# COL18A1 Collagen type XVIII alpha 1 chain, Sus scrofa

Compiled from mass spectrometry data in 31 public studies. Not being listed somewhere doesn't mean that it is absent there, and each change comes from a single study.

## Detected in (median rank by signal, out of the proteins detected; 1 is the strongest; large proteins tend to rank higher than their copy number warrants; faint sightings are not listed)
glomerulus  rank 100 of 1400 (1 study)
cerebrospinal fluid  rank 130 of 740 (1 study)
small intestine submucosa  rank 190 of 1300 (1 study)
lung  rank 560 of 4200 (2 studies, 530 to 600)
lung  rank 470 of 2800 (2 studies, 370 to 570)
endometrium  rank 650 of 5100 (1 study)
kidney  rank 550 of 3300 (1 study)
lung lower lobe  rank 550 of 3200 (1 study)
lung upper lobe  rank 620 of 2900 (1 study)
vocal fold  rank 480 of 1600 (1 study)
heart left ventricle  rank 710 of 2400 (2 studies)
liver  rank 920 of 3700 (2 studies, 910 to 930)
longissimus dorsi muscle  rank 1100 of 5100 (1 study)
blood plasma  rank 500 of 1000 (1 study)
stomach fundus  rank 800 of 2400 (1 study)
sperm  rank 640 of 1500 (2 studies, 340 to 930)
pancreas  rank 1300 of 6500 (2 studies, 1000 to 1600)
heart  rank 840 of 2400 (1 study)
breast  rank 810 of 2200 (1 study)
jejunum  rank 1200 of 3500 (1 study)
fermented sausage (Sus scrofa with Lactococcus lactis)  rank 960 of 1900 (1 study)
anterior pituitary cells  rank 2000 of 6400 (1 study)
heart  rank 950 of 1400 (1 study)
proximal colon  rank 1500 of 3500 (1 study)
skeletal muscle  rank 1400 of 3000 (1 study)
ileum  rank 1500 of 3300 (1 study)
caudate nucleus  rank 1900 of 5100 (1 study)
granulosa cells  rank 1900 of 3100 (1 study)
duodenum  rank 2200 of 3500 (1 study)

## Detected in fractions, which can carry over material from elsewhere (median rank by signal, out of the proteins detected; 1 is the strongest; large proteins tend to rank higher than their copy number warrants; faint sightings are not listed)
seminal plasma, extracellular vesicles  rank 120 of 1700 (1 study)
heart, extracellular matrix  rank 74 of 530 (1 study)
breast, decellularized extracellular matrix  rank 170 of 1300 (1 study)
small intestine, extracellular matrix  rank 140 of 700 (1 study)
stomach, decellularized extracellular matrix  rank 180 of 660 (1 study)

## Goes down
longissimus dorsi muscle of large-body Lijiang pigs | 6 months vs 0 months old, large-body Lijiang pigs | 1.7-fold (n=3)